Snrpd1 Small nuclear ribonucleoprotein Sm D1, Cricetulus griseus [G3HGH4]

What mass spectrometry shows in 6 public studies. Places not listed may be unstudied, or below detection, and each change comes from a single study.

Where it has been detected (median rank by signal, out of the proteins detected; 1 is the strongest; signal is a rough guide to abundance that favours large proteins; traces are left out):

- V79 cells  no. 550 of 2200 (1 study)
- CHO-K1 cells  no. 720 of 3700 (4 studies, 340 to 930)
- CHO cells  no. 560 of 1100 (1 study)
- CHO-K1GS cells  no. 1200 of 4700 (1 study)